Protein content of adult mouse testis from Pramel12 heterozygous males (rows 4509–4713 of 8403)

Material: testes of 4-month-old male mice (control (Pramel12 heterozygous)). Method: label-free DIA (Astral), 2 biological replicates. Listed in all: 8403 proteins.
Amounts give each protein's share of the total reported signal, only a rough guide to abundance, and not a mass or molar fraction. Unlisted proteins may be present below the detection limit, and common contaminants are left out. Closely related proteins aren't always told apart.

4509. Map3k3 [Q61084] | 29 ppm
4510. Plin2 [P43883] | 29 ppm
4511. Arl13b [Q640N2] | 29 ppm
4512. Vps13c [Q8BX70] | 29 ppm
4513. Ift20 [Q61025] | 29 ppm
4514. Bckdha [P50136] | 29 ppm
4515. Tcp11l2 [Q8K1H7] | 29 ppm
4516. Rai2 [Q9QVY8] | 29 ppm
4517. Dido1 [Q8C9B9] | 29 ppm
4518. Dcun1d5 [Q9CXV9] | 29 ppm
4519. Zbtb8os [Q505B7] | 29 ppm
4520. Tmco5a [Q9D9D5] | 29 ppm
4521. Tbc1d22a [Q8R5A6] | 29 ppm
4522. Atp6ap2 [Q9CYN9] | 29 ppm
4523. Fastkd2 [Q922E6] | 29 ppm
4524. Cyp2d11 [P24457] | 29 ppm
4525. Oxa1l [Q8BGA9] | 29 ppm
4526. Znf185 [Q62394] | 29 ppm
4527. Tmem87a [Q8BXN9] | 29 ppm
4528. Nf1 [Q04690] | 29 ppm
4529. Dab2 [P98078] | 29 ppm
4530. Man1b1 [A2AJ15] | 29 ppm
4531. Slc7a6 [Q8BGK6] | 29 ppm
4532. Vps18 [Q8R307] | 29 ppm
4533. Reep4 [Q8K072] | 29 ppm
4534. Cfap43 [E9Q7R9] | 29 ppm
4535. Ccny [Q8BGU5] | 29 ppm
4536. Rnf181 [Q9CY62] | 29 ppm
4537. Hectd3 [Q3U487] | 29 ppm
4538. Nipbl [Q6KCD5] | 29 ppm
4539. Znhit2 [Q9QY66] | 29 ppm
4540. Aldh1a3 [Q9JHW9] | 29 ppm
4541. Cep170b [Q80U49] | 29 ppm
4542. Inpp5f [Q8CDA1] | 29 ppm
4543. Ppp2r2d [Q925E7] | 29 ppm
4544. Casp8 [O89110] | 29 ppm
4545. Ddhd2 [Q80Y98] | 29 ppm
4546. Rhpn2 [Q8BWR8] | 29 ppm
4547. Borcs7 [Q9CRC6] | 29 ppm
4548. Mboat7 [Q8CHK3] | 29 ppm
4549. Aldh5a1 [Q8BWF0] | 29 ppm
4550. Dhx8 [A2A4P0] | 29 ppm
4551. Zwilch [Q8R060] | 29 ppm
4552. Cand2 [Q6ZQ73] | 29 ppm
4553. Prkdc [P97313] | 29 ppm
4554. Slco3a1 [Q8R3L5] | 29 ppm
4555. Txlna [Q6PAM1] | 29 ppm
4556. Mars2 [Q499X9] | 29 ppm
4557. Donson [Q9QXP4] | 29 ppm
4558. Pgm2 [Q7TSV4] | 29 ppm
4559. Zwint [Q9CQU5] | 29 ppm
4560. Nsrp1 [Q5NCR9] | 29 ppm
4561. Gnb1l [Q9EQ15] | 29 ppm
4562. Ube2t [Q9CQ37] | 29 ppm
4563. Emd [O08579] | 29 ppm
4564. Ethe1 [Q9DCM0] | 29 ppm
4565. Klc3 [Q91W40] | 29 ppm
4566. Smarca2 [Q6DIC0] | 29 ppm
4567. Dnajc17 [Q91WT4] | 29 ppm
4568. Tmem270 [Q6UJB9] | 28 ppm
4569. Rprd2 [Q6NXI6] | 28 ppm
4570. Mfap1a [C0HKD8] | 28 ppm
4571. Slc7a1 [Q09143] | 28 ppm
4572. Bub1b [Q9Z1S0] | 28 ppm
4573. Ppef1 [O35655] | 28 ppm
4574. Csnk1d [Q9DC28] | 28 ppm
4575. Hars2 [Q99KK9] | 28 ppm
4576. Cyp2d26 [Q8CIM7] | 28 ppm
4577. Ric8a [Q3TIR3] | 28 ppm
4578. Lkaaear1 [Q8BIG2] | 28 ppm
4579. Taco1 [Q8K0Z7] | 28 ppm
4580. Lsm14a [Q8K2F8] | 28 ppm
4581. Sap30bp [Q02614] | 28 ppm
4582. Mrpl19 [Q9D338] | 28 ppm
4583. Fam210b [Q9D8B6] | 28 ppm
4584. Loxl1 [P97873] | 28 ppm
4585. Star [P51557] | 28 ppm
4586. Dnajb2 [Q9QYI5] | 28 ppm
4587. Lamb1 [P02469] | 28 ppm
4588. Carm1 [Q9WVG6] | 28 ppm
4589. Scarb1 [Q61009] | 28 ppm
4590. Rwdd2a [Q9D9S3] | 28 ppm
4591. Fabp4 [P04117] | 28 ppm
4592. Nceh1 [Q8BLF1] | 28 ppm
4593. Rad1 [Q9QWZ1] | 28 ppm
4594. Sin3a [Q60520] | 28 ppm
4595. Mrpl24 [Q9CQ06] | 28 ppm
4596. Cpd [O89001] | 28 ppm
4597. Vps50 [Q8CI71] | 28 ppm
4598. Smoc1 [Q8BLY1] | 28 ppm
4599. Rab35 [Q6PHN9] | 28 ppm
4600. Brox [Q8K2Q7] | 28 ppm
4601. Tfe3 [Q64092] | 28 ppm
4602. Egln1 [Q91YE3] | 28 ppm
4603. Nek1 [P51954] | 28 ppm
4604. Dctpp1 [Q9QY93] | 28 ppm
4605. Exosc8 [Q9D753] | 28 ppm
4606. Ireb2 [Q811J3] | 28 ppm
4607. Prim2 [P33610] | 28 ppm
4608. Hscb [Q8K3A0] | 28 ppm
4609. Fam170a [Q66LM6] | 28 ppm
4610. Sdf2 [Q9DCT5] | 28 ppm
4611. Golt1b [Q9CR60] | 28 ppm
4612. Zdhhc19 [Q810M5] | 28 ppm
4613. Slc8a2 [Q8K596] | 28 ppm
4614. Jcad [Q5DTX6] | 28 ppm
4615. Tmem175 [Q9CXY1] | 28 ppm
4616. Exosc10 [P56960] | 28 ppm
4617. Fgl2 [P12804] | 28 ppm
4618. Rhob [P62746] | 28 ppm
4619. Exosc4 [Q921I9] | 28 ppm
4620. Gprc5b [Q923Z0] | 28 ppm
4621. Cmc4 [Q61908] | 28 ppm
4622. Foxk1 [P42128] | 28 ppm
4623. Nufip2 [Q5F2E7] | 28 ppm
4624. Tssc4 [Q9JHE7] | 28 ppm
4625. Ggps1 [Q9WTN0] | 28 ppm
4626. Polr2d [Q9D7M8] | 28 ppm
4627. Dcaf1 [Q80TR8] | 28 ppm
4628. Anapc5 [Q8BTZ4] | 28 ppm
4629. Arb2a [Q3TNH5] | 28 ppm
4630. Trmt2a [Q8BNV1] | 28 ppm
4631. Fbxo42 [Q6PDJ6] | 28 ppm
4632. Lrriq4 [A6H6A4] | 28 ppm
4633. CO040_MOUSE [Q9CRC3] | 28 ppm
4634. Stx8 [O88983] | 28 ppm
4635. Vps26c [O35075] | 28 ppm
4636. Thoc6 [Q5U4D9] | 28 ppm
4637. Naa38 [Q9D2U5] | 28 ppm
4638. Pdcd11 [Q6NS46] | 28 ppm
4639. Ythdf3 [Q8BYK6] | 28 ppm
4640. Septin6 [Q9R1T4] | 28 ppm
4641. Mov10l1 [Q99MV5] | 28 ppm
4642. Commd10 [Q8JZY2] | 28 ppm
4643. Chchd4 [Q8VEA4] | 28 ppm
4644. Rlig1 [Q8BHN7] | 28 ppm
4645. Rnf2 [Q9CQJ4] | 28 ppm
4646. Dtx3 [Q80V91] | 28 ppm
4647. Tbl1xr1 [Q8BHJ5] | 28 ppm
4648. Slc38a10 [Q5I012] | 28 ppm
4649. Nosip [Q9D6T0] | 28 ppm
4650. Talpid3 [E9PV87] | 28 ppm
4651. Lrrc14 [Q8VC16] | 28 ppm
4652. Slc12a2 [P55012] | 28 ppm
4653. Aacs [Q9D2R0] | 28 ppm
4654. Vps13b [Q80TY5] | 28 ppm
4655. Meikin [Q5F2C3] | 28 ppm
4656. Tbata [Q7TSD4] | 28 ppm
4657. Anapc4 [Q91W96] | 28 ppm
4658. Rhbdd2 [Q8VEK2] | 28 ppm
4659. Meioc [A2AG06] | 28 ppm
4660. Kank2 [Q8BX02] | 28 ppm
4661. Mbd3 [Q9Z2D8] | 28 ppm
4662. Ccdc183 [A2AJB1] | 28 ppm
4663. Arhgap35 [Q91YM2] | 28 ppm
4664. Tmem128 [Q9CZB9] | 28 ppm
4665. Lyrm2 [Q8R033] | 28 ppm
4666. Slc2a8 [Q9JIF3] | 27 ppm
4667. Msi2 [Q920Q6] | 27 ppm
4668. Gadd45gip1 [Q9CR59] | 27 ppm
4669. Ormdl3 [Q9CPZ6] | 27 ppm
4670. Mrps6 [P58064] | 27 ppm
4671. Riok3 [Q9DBU3] | 27 ppm
4672. Trim42 [Q9D2H5] | 27 ppm
4673. Tex38 [A2A8T7] | 27 ppm
4674. Qtrt1 [Q9JMA2] | 27 ppm
4675. Uqcc1 [Q9CWU6] | 27 ppm
4676. Spata22 [Q5SV06] | 27 ppm
4677. Masp2 [Q91WP0] | 27 ppm
4678. Nemf [Q8CCP0] | 27 ppm
4679. Exosc9 [Q9JHI7] | 27 ppm
4680. Mmd2 [Q8R189] | 27 ppm
4681. Smim1 [P0C8K7] | 27 ppm
4682. Pex11g [Q6P6M5] | 27 ppm
4683. Anpep [P97449] | 27 ppm
4684. Parn [Q8VDG3] | 27 ppm
4685. Ttc8 [Q8VD72] | 27 ppm
4686. Arl2 [Q9D0J4] | 27 ppm
4687. Tdrd12 [Q9CWU0] | 27 ppm
4688. Defb36 [Q8K3U4] | 27 ppm
4689. Chchd5 [Q9CQP3] | 27 ppm
4690. Med8 [Q9D7W5] | 27 ppm
4691. Atg16l1 [Q8C0J2] | 27 ppm
4692. Rnf133 [Q14B02] | 27 ppm
4693. Atad2 [Q8CDM1] | 27 ppm
4694. Neurl4 [Q5NCX5] | 27 ppm
4695. Birc2 [Q62210] | 27 ppm
4696. Phlpp1 [Q8CHE4] | 27 ppm
4697. Golph3 [Q9CRA5] | 27 ppm
4698. Tex19.2 [Q9D5S1] | 27 ppm
4699. Igfbp7 [Q61581] | 27 ppm
4700. Tprkb [Q8QZZ7] | 27 ppm
4701. Tle3 [Q08122] | 27 ppm
4702. Ddx31 [Q6NZQ2] | 27 ppm
4703. Tasor2 [Q5DTT3] | 27 ppm
4704. Sft2d3 [Q9CSV6] | 27 ppm
4705. Strip1 [Q8C079] | 27 ppm
4706. Tk2 [Q9R088] | 27 ppm
4707. Cc2d1a [Q8K1A6] | 27 ppm
4708. Abitram [Q80ZQ9] | 27 ppm
4709. Klhl36 [Q8R124] | 27 ppm
4710. Alg13 [Q9D8C3] | 27 ppm
4711. Abraxas2 [Q3TCJ1] | 27 ppm
4712. Gpm6a [P35802] | 27 ppm
4713. Rusf1 [Q91W34] | 27 ppm